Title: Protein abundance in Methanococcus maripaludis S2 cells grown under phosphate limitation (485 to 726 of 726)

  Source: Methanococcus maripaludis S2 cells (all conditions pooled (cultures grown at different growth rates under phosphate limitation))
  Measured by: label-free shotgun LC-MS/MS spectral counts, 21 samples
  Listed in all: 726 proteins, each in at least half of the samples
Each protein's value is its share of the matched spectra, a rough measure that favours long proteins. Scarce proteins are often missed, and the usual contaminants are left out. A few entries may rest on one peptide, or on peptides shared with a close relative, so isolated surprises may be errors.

485. MMP0038 Type II secretion system protein GspF domain-containing protein [0.038%, found in 18 of 21]
486. MMP0447 Nitrogenase related protein [0.038%]
487. MMP0715 Coenzyme F390 synthetase II [0.038%, found in 19 of 21]
488. MMP0568 Transcriptional regulator related protein [0.037%]
489. MMP1487 Lactaldehyde dehydrogenase [0.037%, found in 17 of 21]
490. truB Probable tRNA pseudouridine synthase B [0.037%]
491. MMP0429 DUF211 domain-containing protein [0.037%, found in 20 of 21]
492. ilvN Acetohydroxyacid synthase small subunit [0.036%, found in 20 of 21]
493. MMP0302 Uncharacterized protein [0.036%, found in 18 of 21]
494. hypE Hydrogenase expression/formation protein [0.036%, found in 18 of 21]
495. MMP0382 RNase L inhibitor [0.036%, found in 19 of 21]
496. MMP1531 Methanogenesis marker protein 2 [0.036%, found in 17 of 21]
497. tyrS Tyrosine--tRNA ligase [0.036%, found in 19 of 21]
498. vorA 2-oxoisovalerate oxidoreductase subunit alpha [0.036%, found in 18 of 21]
499. thrB Homoserine kinase [0.036%, found in 15 of 21]
500. MMP0913 Conserved hypothetical archaeal protein [0.036%, found in 15 of 21]
501. MMP0305 Oxidoreductase family member subunit beta [0.035%, found in 13 of 21]
502. MMP1288 Anhydromevalonate phosphate decarboxylase [0.035%, found in 15 of 21]
503. rpl40e Large ribosomal subunit protein eL40 [0.035%, found in 19 of 21]
504. MMP0624 Pyridoxamine 5'-phosphate oxidase N-terminal domain-containing protein [0.035%, found in 17 of 21]
505. MMP0433 Putative flavodoxin [0.035%, found in 20 of 21]
506. MMP1679 UPF0179 protein MMP1679 [0.035%, found in 20 of 21]
507. MMP0500 Iron-sulfur flavoprotein-related [0.035%, found in 19 of 21]
508. MMP1261 DZANK-type domain-containing protein [0.034%, found in 17 of 21]
509. MMP1152 Conserved hypothetical archaeal protein [0.034%, found in 18 of 21]
510. hemC Porphobilinogen deaminase [0.034%, found in 16 of 21]
511. MMP0792 Membrane protein [0.034%, found in 15 of 21]
512. gfcR Transcriptional regulator GfcR [0.034%, found in 19 of 21]
513. hisG ATP phosphoribosyltransferase [0.034%, found in 18 of 21]
514. MMP1122 GTP1/OBG family:ATP/GTP-binding site motif A (P-loop):TGS domain [0.034%, found in 18 of 21]
515. MMP0020 Putative nickel-responsive regulator [0.034%, found in 17 of 21]
516. MMP0331 HIT domain-containing protein [0.034%, found in 17 of 21]
517. secY Protein translocase subunit SecY [0.033%, found in 20 of 21]
518. moaE Molybdopterin biosynthesis MoaE [0.033%, found in 14 of 21]
519. MMP1217 Conserved hypothetical archaeal protein [0.033%, found in 17 of 21]
520. ehbL Ferredoxin [0.033%, found in 19 of 21]
521. argD Acetylornithine aminotransferase [0.033%, found in 14 of 21]
522. MMP1275 HTH cro/C1-type domain-containing protein [0.032%, found in 18 of 21]
523. rpo5 DNA-directed RNA polymerase subunit Rpo5 [0.032%, found in 20 of 21]
524. purF Amidophosphoribosyltransferase [0.032%, found in 17 of 21]
525. MMP1681 Phosphoadenosine phosphosulfate reductase [0.032%, found in 19 of 21]
526. gch3 GTP cyclohydrolase III [0.032%, found in 20 of 21]
527. ribC Riboflavin synthase [0.032%, found in 18 of 21]
528. MMP1540 Conserved hypothetical Archael protein [0.032%, found in 17 of 21]
529. iorA2 Indolepyruvate oxidoreductase subunit IorA [0.032%, found in 18 of 21]
530. MMP0852 Pyridoxamine 5'-phosphate oxidase [0.031%, found in 16 of 21]
531. minD Site-determining protein [0.031%]
532. MMP1175 O-methyltransferase [0.031%, found in 12 of 21]
533. MMP1072 Aminotransferase [0.031%, found in 17 of 21]
534. MMP0165 ABC transporter, family 2 [0.031%, found in 19 of 21]
535. MMP0387 Microsomal signal peptidase 21 KD subunit [0.031%, found in 17 of 21]
536. MMP0311 Conserved hypothetical archaeal protein [0.031%, found in 18 of 21]
537. sucC Succinate-CoA ligase (ADP-forming), beta chain [0.031%, found in 17 of 21]
538. rpo10 DNA-directed RNA polymerase subunit Rpo10 [0.03%]
539. MMP1194 Collagen triple helix repeat:Surface protein from Gram-positive cocci, anchor region [0.03%, found in 14 of 21]
540. MMP0722 Conserved Hypothetical Archael Protein [0.03%, found in 15 of 21]
541. MMP1166 Related to iron-sulfur flavoprotein of Methanosarcina thermophila [0.03%, found in 17 of 21]
542. MMP0716 Acetohydroxyacid synthase small subunit Related [0.029%, found in 19 of 21]
543. MMP0166 MatE family member (Drug/sodium antiporters) [0.029%, found in 20 of 21]
544. MMP1052 Conserved hypothetical archaeal protein [0.029%]
545. MMP1021 Uncharacterized protein [0.029%, found in 19 of 21]
546. hypD Hydrogenase expression/formation protein [0.029%, found in 19 of 21]
547. MMP1069 Basic helix-loop-helix dimerization domain bHLH:Peptidase U7:Signal peptide peptidase, SppA 36 kDa type [0.029%, found in 16 of 21]
548. MMP1118 Uncharacterized protein [0.028%, found in 18 of 21]
549. manB Phosphoglucomutase/phosphomannomutase [0.028%, found in 16 of 21]
550. MMP1525 Modulator of DNA gyrase [0.028%, found in 14 of 21]
551. MMP1183 Iron ABC transporter ATPase subunit [0.028%, found in 14 of 21]
552. MMP0974 4Fe-4S ferredoxin-type domain-containing protein [0.028%, found in 15 of 21]
553. vorB 2-oxoisovalerate oxidoreductase subunit beta [0.027%, found in 17 of 21]
554. selB Archaeal translation factor specialized for selenocysteine insertion [0.027%, found in 16 of 21]
555. aroK Shikimate kinase [0.027%, found in 18 of 21]
556. act Radical-activating enzyme [0.027%, found in 18 of 21]
557. MMP0214 dITP/XTP pyrophosphatase [0.027%, found in 17 of 21]
558. hpt Hypoxanthine/guanine phosphoribosyltransferase [0.027%, found in 19 of 21]
559. ehbO Energy conserving hydrogenase B integral membrane subunit [0.027%, found in 19 of 21]
560. MMP0996 Rubrerythrin rubredoxin-like domain-containing protein [0.026%, found in 12 of 21]
561. MMP0293 fructose-bisphosphate aldolase [0.026%, found in 15 of 21]
562. MMP1210 HTH cro/C1-type domain-containing protein [0.026%, found in 13 of 21]
563. nrpR Global nitrogen regulator NrpR [0.026%, found in 16 of 21]
564. thiM Hydroxyethylthiazole kinase [0.026%, found in 18 of 21]
565. prsA Ribose-phosphate pyrophosphokinase [0.026%, found in 16 of 21]
566. or900 Tetrahydromethanopterin S-methyltransferase subunit A [0.026%]
567. rpl31e Large ribosomal subunit protein eL31 [0.026%, found in 17 of 21]
568. MMP0370 Uncharacterized protein [0.026%, found in 16 of 21]
569. MMP0033 LysR family member [0.026%, found in 17 of 21]
570. MMP0668 Uncharacterized protein [0.025%, found in 20 of 21]
571. cbiF Precorrin-4 C11-methyltransferase [0.025%, found in 17 of 21]
572. pyrH Uridylate kinase [0.025%, found in 19 of 21]
573. hisS Histidine--tRNA ligase [0.025%, found in 14 of 21]
574. pgk Phosphoglycerate kinase [0.025%, found in 15 of 21]
575. MMP0962 Zinc finger protein [0.024%, found in 16 of 21]
576. MMP1549 AP endonuclease, family 2 [0.024%, found in 19 of 21]
577. MMP0296 Conserved hypothetical archaeal protein [0.024%, found in 14 of 21]
578. MMP0545 Molybdenum cofactor biosynthesis protein:MoeA N-terminal region, domain I and II:MoeA C-terminal, domain IV [0.024%, found in 19 of 21]
579. MMP0614 Related to iron-sulfur flavoprotein of Methanosarcina thermophila [0.024%, found in 12 of 21]
580. MMP0039 Type II secretion system protein GspF domain-containing protein [0.024%, found in 17 of 21]
581. MMP1472 RNA-free ribonuclease P [0.024%, found in 13 of 21]
582. dys Probable deoxyhypusine synthase [0.023%, found in 16 of 21]
583. sucD Succinate--CoA ligase [0.023%, found in 16 of 21]
584. pyrF Orotidine 5'-phosphate decarboxylase [0.023%, found in 15 of 21]
585. MMP1652 Uncharacterized solute-binding protein MMP1652 [0.023%, found in 19 of 21]
586. MMP0095 PHP domain protein [0.023%, found in 12 of 21]
587. modD Nicotinate-nucleotide pyrophosphorylase [carboxylating] [0.023%, found in 15 of 21]
588. trpC Indole-3-glycerol phosphate synthase [0.022%, found in 16 of 21]
589. nadX L-aspartate dehydrogenase [0.022%, found in 18 of 21]
590. srp54 Signal recognition particle 54 kDa protein [0.022%, found in 17 of 21]
591. rpl24e Large ribosomal subunit protein eL24 [0.022%, found in 15 of 21]
592. MMP0203 Thioredoxin [0.022%, found in 15 of 21]
593. MMP1447 Cro repressor family Helix-turn-helix motif containing protein [0.022%, found in 15 of 21]
594. MMP0267 Conserved hypothetical archaeal protein [0.022%, found in 20 of 21]
595. aroA 3-phosphoshikimate 1-carboxyvinyltransferase [0.021%, found in 19 of 21]
596. tgtA tRNA-guanine(15) transglycosylase [0.021%, found in 15 of 21]
597. MMP0635 ABC transporter:ATPase subunit [0.021%, found in 15 of 21]
598. MMP1475 Uncharacterized protein [0.021%, found in 15 of 21]
599. MMP0241 Conserved hypothetical archaeal protein [0.021%, found in 17 of 21]
600. MMP1473 DUF356 domain-containing protein [0.021%, found in 17 of 21]
601. MMP0982 CobQ/CobB/MinD/ParA nucleotide binding domain-containing protein [0.021%, found in 13 of 21]
602. MMP1646 Conserved hypothetical archaeal protein [0.021%, found in 16 of 21]
603. nifH Nitrogenase iron protein [0.021%, found in 18 of 21]
604. pus10 tRNA pseudouridine synthase Pus10 [0.021%, found in 16 of 21]
605. cheR Chemotaxis protein CheR [0.021%, found in 16 of 21]
606. comA (2R)-phospho-3-sulfolactate synthase [0.021%, found in 14 of 21]
607. hom Homoserine dehydrogenase [0.02%, found in 14 of 21]
608. vhuD F420-non-reducing hydrogenase vhu iron-sulfur subunit D [0.02%, found in 15 of 21]
609. MMP0902 UPF0107 protein MMP0902 [0.02%, found in 17 of 21]
610. MMP1375 SAM (And some other nucleotide) binding motif [0.02%, found in 16 of 21]
611. MMP0030 DNA replication protein MCM family putative [0.02%, found in 14 of 21]
612. MMP0709 Probable minor pilin MMP0709 [0.02%, found in 17 of 21]
613. rfcL Replication factor C large subunit [0.02%, found in 16 of 21]
614. mptG Beta-ribofuranosylaminobenzene 5'-phosphate synthase [0.02%, found in 18 of 21]
615. pyrE Orotate phosphoribosyltransferase [0.02%, found in 17 of 21]
616. MMP0001 Conserved archaeal protein [0.02%, found in 20 of 21]
617. MMP1443 GTP1/OBG family:ATP/GTP-binding site motif A (P-loop):TGS domain:Small GTP-binding protein domain [0.019%, found in 16 of 21]
618. MMP1663 Phosphomevalonate dehydratase large subunit [0.019%, found in 15 of 21]
619. MMP0432 Uncharacterized protein [0.019%, found in 12 of 21]
620. MMP1328 Enolase [0.019%, found in 14 of 21]
621. MMP0940 Related to ehbP of Methanothermobacter thermautotrophicus [0.018%, found in 17 of 21]
622. MMP0964 Uncharacterized protein [0.018%, found in 15 of 21]
623. MMP1606 Coenzyme A biosynthesis bifunctional protein CoaBC [0.018%, found in 15 of 21]
624. MMP1250 6-pyruvoyl tetrahydropterin synthase [0.018%, found in 13 of 21]
625. flaI Flagella accessory protein I [0.018%, found in 12 of 21]
626. MMP0168 Transcriptional regulator PadR-like family [0.018%, found in 19 of 21]
627. trpA Tryptophan synthase alpha chain [0.018%, found in 14 of 21]
628. amtB Ammonium transporter [0.018%, found in 14 of 21]
629. guaAA GMP synthase [glutamine-hydrolyzing] subunit A [0.018%, found in 14 of 21]
630. MMP0738 Elongation factor Tu, domain 2 [0.018%, found in 13 of 21]
631. MMP1304 Response regulator receiver [0.018%, found in 15 of 21]
632. MMP1029 Uncharacterized protein [0.018%]
633. MMP1165 Haloacid dehalogenase/epoxide hydrolase:ATPase, E1-E2 type:Heavy metal transport/detoxification protein [0.018%, found in 14 of 21]
634. MMP1337 Hydrogenase maturation protease, related [0.018%, found in 16 of 21]
635. MMP1162 Flavodoxin:Beta-lactamase-like [0.018%, found in 12 of 21]
636. cysS Cysteine--tRNA ligase [0.018%, found in 15 of 21]
637. MMP1241 Uncharacterized protein [0.018%, found in 16 of 21]
638. MMP1317 Uncharacterized protein [0.017%, found in 12 of 21]
639. MMP0544 MoaA/nifB/pqqE family [0.017%, found in 12 of 21]
640. hisB Imidazoleglycerol-phosphate dehydratase [0.017%, found in 13 of 21]
641. hisH1 Imidazole glycerol phosphate synthase subunit HisH 1 [0.017%, found in 15 of 21]
642. MMP0409 Conserved hypothetical archaeal protein [0.017%, found in 14 of 21]
643. MMP1498 Uncharacterized protein [0.017%, found in 14 of 21]
644. MMP0601 Probable minor pilin MMP0601 [0.017%, found in 12 of 21]
645. MMP1568 Conserved hypothetical archaeal protein [0.017%, found in 15 of 21]
646. nadA Quinolinate synthase A [0.017%, found in 17 of 21]
647. MMP0502 Uncharacterized protein [0.017%, found in 12 of 21]
648. rps27e 30S ribosomal protein S27e [0.017%, found in 17 of 21]
649. MMP1071 UPF0201 protein MMP1071 [0.017%, found in 16 of 21]
650. pyrD Dihydroorotate dehydrogenase [0.017%, found in 12 of 21]
651. MMP0393 Phosphoesterase [0.016%, found in 15 of 21]
652. MMP1539 Uncharacterized protein [0.016%, found in 13 of 21]
653. ehaM Energy-converting hydrogenase A subunit M [0.016%, found in 14 of 21]
654. map Methionine aminopeptidase [0.016%, found in 17 of 21]
655. MMP0533 Conserved hypothetical Archael protein [0.016%, found in 12 of 21]
656. MMP0402 Conserved hypothetical Archael protein [0.016%, found in 13 of 21]
657. MMP0799 Transcriptional regulator, TetR Family Member [0.016%, found in 15 of 21]
658. MMP0002 UPF0425 pyridoxal phosphate-dependent protein MMP0002 [0.016%, found in 13 of 21]
659. purE N5-carboxyaminoimidazole ribonucleotide mutase [0.016%, found in 15 of 21]
660. MMP0358 Conserved hypothetical archaeal protein [0.016%, found in 12 of 21]
661. MMP0455 Probable amino-acid ABC transporter [0.016%, found in 14 of 21]
662. MMP0622 ADP-ribosylglycohydrolase (DraG) homolog [0.016%, found in 15 of 21]
663. infB Probable translation initiation factor IF-2 [0.015%, found in 13 of 21]
664. slpB S layer protein [0.015%, found in 14 of 21]
665. aspB-like1 DegT/DnrJ/EryC1/StrS aminotransferase [0.015%, found in 13 of 21]
666. rpe Ribulose-phosphate 3-epimerase [0.015%, found in 14 of 21]
667. MMP0567 Acyl-CoA thioester hydrolase [0.015%, found in 14 of 21]
668. MMP0348 GPR1/FUN34/yaaH family protein [0.015%, found in 13 of 21]
669. ehaQ 4Fe-4S ferredoxin-type domain-containing protein [0.015%, found in 15 of 21]
670. MMP0055 Conserved hypothetical Archael protein [0.015%, found in 16 of 21]
671. rpl37e Large ribosomal subunit protein eL37 [0.015%, found in 16 of 21]
672. fdxA Ferredoxin [0.014%, found in 13 of 21]
673. MMP0458 GH3 auxin-responsive promoter [0.014%, found in 13 of 21]
674. MMP0605 K Homology domain-containing protein [0.014%, found in 12 of 21]
675. MMP0632 ATP/GTP-binding site motif A (P-loop) [0.014%, found in 14 of 21]
676. MMP0600 Probable minor pilin MMP0600 [0.014%, found in 14 of 21]
677. MMP1090 UDP-glucose 4-epimerase related [0.014%, found in 13 of 21]
678. pdxT Pyridoxal 5'-phosphate synthase subunit PdxT [0.013%, found in 12 of 21]
679. MMP0357 UDP-N-acetylglucosamine 2-epimerase homolog [0.013%, found in 14 of 21]
680. MMP0086 Putative transcriptional regulatory protein MMP0086 [0.013%, found in 13 of 21]
681. MMP0204 Flavoprotein domain-containing protein [0.013%, found in 12 of 21]
682. MMP0883 Uncharacterized protein [0.013%, found in 12 of 21]
683. MMP1508 DUF357 domain-containing protein [0.013%, found in 14 of 21]
684. ndk Nucleoside diphosphate kinase [0.013%, found in 11 of 21]
685. MMP1489 Bifunctional NADP phosphatase/NAD kinase [0.013%, found in 12 of 21]
686. rdxA Nitroreductase family [0.013%, found in 12 of 21]
687. queC 7-cyano-7-deazaguanine synthase [0.012%, found in 12 of 21]
688. rpl39e Large ribosomal subunit protein eL39 [0.012%, found in 13 of 21]
689. MMP0352 UDP-N-acetylglucosamine 3-dehydrogenase [0.012%, found in 12 of 21]
690. cmk Cytidylate kinase [0.012%, found in 14 of 21]
691. dut dUTP diphosphatase [0.012%, found in 13 of 21]
692. moaC Probable cyclic pyranopterin monophosphate synthase [0.012%, found in 14 of 21]
693. thyA Putative thymidylate synthase [0.012%, found in 12 of 21]
694. rpl29 Large ribosomal subunit protein uL29 [0.012%, found in 13 of 21]
695. MMP0693 Aminoacyl-tRNA synthetase, class II [0.011%, found in 12 of 21]
696. MMP0353 UDP-glucose/GDP-mannose dehydrogenase Related protein [0.011%, found in 12 of 21]
697. wecC UDP-N-acetyl-D-mannosamine dehydrogenase [0.011%, found in 12 of 21]
698. MMP0887 Stress-response A/B barrel domain-containing protein [0.011%, found in 11 of 21]
699. cofE Coenzyme F420:L-glutamate ligase [0.011%, found in 13 of 21]
700. MMP0004 Kinase related protein [0.011%, found in 14 of 21]
701. MMP1608 Rubrerythrin diiron-binding domain-containing protein [0.011%, found in 12 of 21]
702. MMP0972 Lipoprotein [0.011%, found in 11 of 21]
703. trpS Tryptophan--tRNA ligase [0.011%, found in 11 of 21]
704. putP Sodium/proline symporter [0.01%, found in 13 of 21]
705. MMP1690 Similar to phosphoribosylformimino-5-aminoimidazole carboxamide ribotide isomerase [0.01%, found in 11 of 21]
706. trpE Anthranilate synthase component 1 [0.0096%, found in 12 of 21]
707. MMP1521 Conserved hypothetical archaeal protein [0.0096%, found in 12 of 21]
708. MMP0477 Uncharacterized protein [0.0095%, found in 12 of 21]
709. MMP1109 DUF373 family protein [0.0095%, found in 11 of 21]
710. metE 5-methyltetrahydropteroyltriglutamate--homocystei ne S-methyltransferase [0.0093%, found in 12 of 21]
711. MMP1595 ATP/GTP-binding site motif A (P-loop):PUA domain:Queuine/other tRNA-ribosyltransferase:Uncharacterized domain 2 [0.0092%, found in 12 of 21]
712. aroE Shikimate dehydrogenase (NADP(+)) [0.0092%, found in 12 of 21]
713. MMP0549 Uncharacterized protein [0.0091%, found in 11 of 21]
714. korB 2-oxoglutarate oxidoreductase beta subunit [0.0089%, found in 11 of 21]
715. comD Sulfopyruvate decarboxylase subunit alpha [0.0089%, found in 11 of 21]
716. MMP0476 Addiction module RelE/StbE family toxin [0.0088%, found in 11 of 21]
717. MMP1198 Nitrate/sulfonate/bicarbonate ABC transporter ATPase subunit [0.0086%, found in 11 of 21]
718. MMP0764 Uncharacterized protein [0.0084%, found in 11 of 21]
719. fruB Coenzyme F420-reducing hydrogenase subunit beta [0.0084%, found in 11 of 21]
720. MMP1386 Hydrophobic protein (TIGR00341 family) [0.0083%, found in 11 of 21]
721. MMP1028 Archaeal Rqc2 homolog aRqcH [0.0083%, found in 11 of 21]
722. MMP1014 Elp3/MiaA/NifB-like radical SAM core domain-containing protein [0.008%, found in 11 of 21]
723. corA Magnesium transport protein CorA [0.008%, found in 11 of 21]
724. MMP1548 Fe-S type hydro-lyases tartrate/fumarate beta region [0.0078%, found in 11 of 21]
725. korD 2-oxoglutarate ferredoxin oxidoreductase, delta (Ferredoxin) subunit [0.0077%, found in 11 of 21]
726. MMP0389 Ferredoxin [0.0076%, found in 11 of 21]